LOC100805318 (40S ribosomal protein SA) in Glycine max

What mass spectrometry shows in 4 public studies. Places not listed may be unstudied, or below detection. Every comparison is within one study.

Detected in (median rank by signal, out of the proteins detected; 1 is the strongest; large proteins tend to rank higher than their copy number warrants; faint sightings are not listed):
- radicle — no. 39 of 3100 (1 study)
- root — no. 74 of 5500 (1 study)
- miso (microbial community with Glycine max) — no. 96 of 1200 (1 study)
- tempeh (microbial community with Glycine max) — no. 220 of 1100 (1 study)
- alternative protein food — no. 2800 of 4300 (1 study)